A0A287MUJ8 Uncharacterized protein in Hordeum vulgare

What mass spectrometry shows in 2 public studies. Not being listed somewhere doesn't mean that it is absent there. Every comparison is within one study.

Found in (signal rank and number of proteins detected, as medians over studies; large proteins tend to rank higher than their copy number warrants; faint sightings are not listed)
• root; #25 of 1900 (1 study)
• shoot; #70 of 1800 (1 study)
• root tip; #290 of 3900 (1 study)

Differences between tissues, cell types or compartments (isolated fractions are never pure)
• shoot vs root, untreated, in Hordeum vulgare: 1.7× lower (n=3)